# Phospho1 – Phosphoethanolamine/phosphocholine phosphatase in Mus musculus

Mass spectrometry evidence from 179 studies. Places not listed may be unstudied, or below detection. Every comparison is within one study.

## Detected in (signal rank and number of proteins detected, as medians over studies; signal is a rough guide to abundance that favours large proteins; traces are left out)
sperm [#290 of 4200 (3 studies, 260 to 1100)]
adipose tissue [#490 of 6500 (1 study)]
reticulocytes [#550 of 2500 (1 study)]
gastrocnemius muscle [#940 of 3400 (5 studies, 660 to 1100)]
C2C12 cells [#1300 of 6100 (2 studies, 890 to 1600)]
soleus muscle [#1200 of 4800 (5 studies, 1200 to 1300)]
rectus femoris muscle [#950 of 2700 (1 study)]
midbrain [#1300 of 5100 (1 study)]
right atrium [#1400 of 5500 (2 studies, 1200 to 1500)]
brown adipose tissue [#1300 of 4500 (10 studies, middle half 1000 to 1400)]
left atrium [#1400 of 5300 (2 studies, 1300 to 1600)]
saliva [#940 of 2200 (1 study)]
synovial fluid cells [#1100 of 3100 (1 study)]
left ventricle [#1500 of 4900 (4 studies, 990 to 1900)]
tibialis anterior muscle [#980 of 2000 (3 studies, 680 to 2000)]
quadriceps muscle [#1400 of 4000 (3 studies, 780 to 2100)]
skeletal muscle [#1400 of 3700 (11 studies, middle half 1200 to 1700)]
right ventricle [#1700 of 4900 (3 studies, 1100 to 2100)]
sciatic nerve [#2000 of 6400 (5 studies, 1400 to 3000)]
lung neutrophils [#1700 of 4000 (2 studies, 1300 to 2100)]
glomerular endothelial cells [#1700 of 4000 (1 study)]
spinal cord [#1600 of 3500 (3 studies, 1400 to 1800)]
heart left ventricle [#1900 of 4600 (2 studies, 1800 to 2000)]
cerebellum [#2300 of 6600 (5 studies, 2300 to 3300)]
peripheral nerve [#1600 of 2900 (1 study)]
muscle [#1700 of 3500 (1 study)]
triceps brachii muscle [#1300 of 2000 (1 study)]
dorsal root ganglion [#2800 of 8800 (2 studies, 1800 to 3900)]
submandibular gland [#1900 of 3900 (1 study)]
heart [#2100 of 4700 (18 studies, middle half 1600 to 2500)]
diaphragm [#2500 of 6100 (1 study)]
bone marrow neutrophils [#2100 of 4000 (3 studies, 2000 to 2300)]
C2C12 myotubes [#2400 of 5300 (2 studies, 1200 to 3600)]
subcutaneous adipose tissue [#3400 of 8700 (1 study)]
bone marrow [#3300 of 7600 (2 studies, 2000 to 4600)]
hypothalamus [#3200 of 7100 (3 studies, 2100 to 4100)]
glomeruli [#3800 of 9700 (1 study)]
brain [#3100 of 6100 (21 studies, middle half 2800 to 3600)]
GT1-7 cells [#2400 of 3700 (1 study)]
cerebral cortex [#3300 of 6900 (6 studies, 2200 to 3700)]
hippocampus [#3300 of 6600 (14 studies, middle half 2700 to 3900)]
cardiomyocytes [#3100 of 5800 (2 studies, 2600 to 3600)]
nucleus accumbens [#3100 of 5400 (1 study)]
cortex [#3500 of 6700 (1 study)]
olfactory bulb [#3200 of 5200 (2 studies, 2600 to 3800)]
intestine [#3600 of 6200 (2 studies, 2900 to 4300)]
MH22a cells [#3600 of 6300 (1 study)]
prefrontal cortex [#3700 of 6300 (2 studies, 3600 to 3700)]
paw skin [#3900 of 6900 (2 studies)]
thalamus [#4400 of 8800 (1 study)]
aorta [#3300 of 4800 (1 study)]
kidney [#5000 of 11000 (1 study)]
glomerulus [#4200 of 7400 (2 studies, 3000 to 5500)]
thoracic aorta [#4500 of 7900 (1 study)]
lung [#4300 of 7000 (7 studies, 2100 to 6000)]
embryonic stem cells [#3900 of 5600 (1 study)]
liver [#4500 of 7300 (15 studies, middle half 3300 to 4600)]
striatum [#4500 of 7200 (4 studies, 1800 to 5100)]
stomach [#4500 of 7100 (1 study)]
testis [#5000 of 8600 (3 studies, 3100 to 5900)]
spleen [#4400 of 6600 (1 study)]
gonadal adipose tissue [#4400 of 6400 (1 study)]
large intestine [#4700 of 7300 (1 study)]
kidney glomerulus [#5700 of 8800 (1 study)]

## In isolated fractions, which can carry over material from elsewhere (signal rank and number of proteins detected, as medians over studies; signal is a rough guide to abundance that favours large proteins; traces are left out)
MC3T3-E1 osteoblasts, extracellular vesicles [#160 of 650 (1 study)]
bone marrow neutrophils, neutrophil extracellular traps [#1000 of 4600 (1 study)]
bone marrow neutrophils, neutrophil extracellular traps (Mus musculus with SFTS virus) [#1200 of 4200 (1 study)]

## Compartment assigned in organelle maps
cytoplasm (UniProt gives extracellular vesicle) [liver]

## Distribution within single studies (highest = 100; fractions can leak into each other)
glomerular endothelial cells 100
brain 100, liver 60, kidney 52
skeletal muscle 100, heart 46, brain 36, bone marrow 22, down to large intestine 7
sciatic nerve 100, dorsal root ganglion 64, dorsal spinal cord 55, paw skin 17
fractions of 4T1 cells: small extracellular vesicles 100, large extracellular vesicles 23, blebbisomes 22

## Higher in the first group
membrane fraction of bone marrow cells from INR leukemic mice co-cultured with bone marrow endothelial cells; Compound 27 Elovl1 inhibitor (7 days) vs vehicle: 2-fold (n=3)
brain of C57BL/6J mice; 4 weeks vs 1 week of age: quantified only in 4 weeks (n=9)
mitochondria isolated from immortalized mouse brown adipocytes differentiated in culture; Mtch2 siRNA knockdown vs control siRNA: 1.6-fold (n=4)
brown adipose tissue of adult mice; germline Ucp1 knockout vs wild type: 1.4-fold (n=8)
EpCAM+ colonic epithelial cells sorted from distal colon of C57BL/6 mice; C. rodentium-attached vs non-attached cells, wild-type infection at 6 dpi: 2-fold (n=3)
medium conditioned for 24 h by gonadal white adipose tissue adipocytes from high-fat-diet-fed mice; medium from Atg7 knockout adipocytes vs medium from wild type adipocytes, both on high-fat diet: 2-fold (n=4)
NP-40 soluble fraction of left ventricles of 14-17 week old mice; Rbm20 R636Q knock-in vs wild type: 1.3-fold (n=6)
mouse Hepa1-6 hepatoma cells; 6-AN/Cys@ZIF-8 (24 h) vs untreated: 3-fold (n=4)
neutrophils differentiated from mouse Hoxb8 cells for 4 days vs mouse Hoxb8 cell-derived progenitors, before differentiation; day 4 neutrophils vs day 0 progenitors, control cells: quantified only in d4 control (n=3)
cultured mouse keratinocytes co-cultured with dermal fibroblasts; Foxn1 overexpression vs GFP control, both in normoxia: 20-fold
liver of female Lal-/- (lysosomal acid lipase-deficient) mice; lanifibranor (30 mg/kg, 21 days) vs vehicle: 2.4-fold (n=4)
liver of mice; liver-specific Lonp1 knockout vs wild type: 2.2-fold (n=3)
liver of mice; with gut microbiota vs germ-free, both fed high oleic safflower oil diet: 1.9-fold (n=5)
liver of mice; high-fat diet vs normal chow diet: 2-fold (n=8)
mouse embryonic fibroblast (MEF) cells; osmotic stress (sucrose 450 mosm/L, 24 h) vs control medium, both mock transfected: quantified only in mock osmotic (n=5)
mouse MH22a hepatoma cells; tirapazamine-resistant subline (kept in 5 µM tirapazamine) vs parental line: 1.3-fold (n=3)
subcutaneous white adipose tissue of male C57BL/6J mice; cold (5 °C) vs thermoneutral (30 °C), 3 weeks: 23-fold (n=5)
white adipose tissue of mice; 5% protein vs 20% protein diet, both high-carbohydrate, wild type: 6.3-fold (n=4)

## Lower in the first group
C2C12 mouse myotubes; T-cadherin siRNA vs control siRNA: 1.7-fold (n=4)
C2C12 mouse myotubes; sorafenib vs DMSO: 2.2-fold (n=3)
EpCAM+ colonic epithelial cells sorted from distal colon of C57BL/6 mice; wild-type C. rodentium-attached cells (6 dpi) vs uninfected: 4.2-fold (n=3)
EpCAM+ colonic epithelial cells sorted from distal colon of C57BL/6 mice; CRM12 C. rodentium-attached cells (6 dpi) vs uninfected: 4.3-fold (n=3)
forepaws of mice; RDEB vs wild type, 10 weeks old: 3.4-fold (n=3)
liver of male C57BL/6 mice; CCl4 vs olive oil control: 1.7-fold (n=3)
livers of adult female mice after 24 h fasting; hepatocyte Tsc1 knockout with RagA GTP vs wild type: 1.8-fold (n=4)
liver of adult mice fed a high-fat, high-fructose, high-cholesterol (HFFC) diet; arachidonic acid-rich ARASCO oil diet vs standard HFFC diet, in Faah S268D knock-in mice: 1.7-fold (n=7)
sperm from the cauda epididymis of 8-week-old male mice; Tmem232 knockout vs wild type: 2.7-fold (n=3)

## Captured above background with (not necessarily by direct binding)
biotin-phenol proximity-labeled streptavidin pull-downs from AAV-infected primary mouse cortical neurons; APEX2-CDK3 proximity labeling vs control AAV: quantified only in APEX2-CDK3 (n=3)

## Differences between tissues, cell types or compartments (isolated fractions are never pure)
Mus musculus; kidney vs brain: 2-fold lower (n=2)
heart tissue of mice; left atrium vs left ventricle: 1.7-fold lower (n=3)
Mus musculus; liver vs brain: 1.7-fold lower (n=2)
Mus musculus; mesangial cells vs endothelial cells: quantified only in endothelial (n=5)
Mus musculus; podocytes vs endothelial cells: quantified only in endothelial (n=5)